**Arabidopsis thaliana RPL13AA Large ribosomal subunit protein uL13z [Q9SFU1]**

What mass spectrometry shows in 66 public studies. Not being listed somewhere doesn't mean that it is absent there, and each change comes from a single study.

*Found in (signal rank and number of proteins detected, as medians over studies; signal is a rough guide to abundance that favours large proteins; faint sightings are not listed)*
embryo	rank 92 of 1900 (1 study)
mature pollen	rank 300 of 3700 (1 study)
whole plant	rank 340 of 4600 (5 studies, 180 to 770)
cultured cells	rank 300 of 3500 (3 studies, 260 to 460)
root	rank 610 of 5700 (6 studies, 260 to 1700)
seed	rank 580 of 4600 (2 studies, 420 to 750)
cell suspension culture	rank 620 of 4800 (1 study)
seedling	rank 590 of 3800 (19 studies, middle half 450 to 950)
seedling (Arabidopsis thaliana with Actinacidiphila bryophytorum)	rank 470 of 2400 (1 study)
shoot	rank 680 of 4400 (5 studies, 460 to 810)
dry seed	rank 550 of 2800 (1 study)
seedling (Arabidopsis thaliana with Actinacidiphila cocklensis)	rank 520 of 2400 (1 study)
rosette	rank 540 of 2500 (5 studies, 440 to 700)
leaf trichomes	rank 430 of 940 (1 study)
leaf	rank 710 of 2600 (14 studies, middle half 600 to 1100)
leaf epidermis (Arabidopsis thaliana with Fusarium graminearum)	rank 1400 of 3600 (1 study)
leaf epidermis	rank 1600 of 3700 (1 study)

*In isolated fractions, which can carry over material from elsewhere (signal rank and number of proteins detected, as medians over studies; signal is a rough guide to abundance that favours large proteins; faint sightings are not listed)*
seed, monosomes	rank 120 of 6300 (1 study)
cultured cells, clathrin-coated vesicles	rank 190 of 3400 (1 study)
inflorescence, nuclei-enriched extract	rank 200 of 3200 (1 study)
seed, polysomes	rank 430 of 5300 (1 study)
root, plasma membrane	rank 420 of 4800 (1 study)
cell suspension culture, soluble fraction	rank 760 of 6000 (1 study)
leaf, membranes	rank 530 of 2600 (1 study)
leaf, cell wall	rank 550 of 2300 (1 study)
leaf, thylakoid membranes	rank 580 of 2000 (1 study)

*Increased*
phosphate vs phosphate-starved — Arabidopsis thaliana suspension cell cultures — 1.7-fold (n=4)
phosphite vs phosphate-starved — Arabidopsis thaliana suspension cell cultures — 1.6-fold (n=4)
26 h vs 6 h after imbibition — seeds of Arabidopsis thaliana Col-0 — 3.5-fold (n=3)
48 h white light vs 0 h (etiolated) — whole seedlings of Arabidopsis thaliana Col-0 grown 3 days in the dark — 1.8-fold (n=3)
72 h white light vs 0 h (etiolated) — whole seedlings of Arabidopsis thaliana Col-0 grown 3 days in the dark — 1.8-fold (n=3)
96 h white light vs 0 h (etiolated) — whole seedlings of Arabidopsis thaliana Col-0 grown 3 days in the dark — 2.2-fold (n=3)
48 h phosphate resupply vs continued phosphate starvation — shoots of Arabidopsis thaliana seedlings — 3-fold (n=4)

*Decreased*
72 h vs 48 h after imbibition — seeds of Arabidopsis thaliana Col-0 — 2.5-fold (n=3)
Cvi-0 vs Col-0, imbibed seeds, monosomal fraction — seeds of Arabidopsis thaliana accession Cvi-0 vs seeds of Arabidopsis thaliana accession Col-0 — 3.8-fold (n=3)
150 mM NaCl for 2 days vs untreated, in Col-0 — seedlings of Arabidopsis thaliana Col-0 — 2-fold (n=3)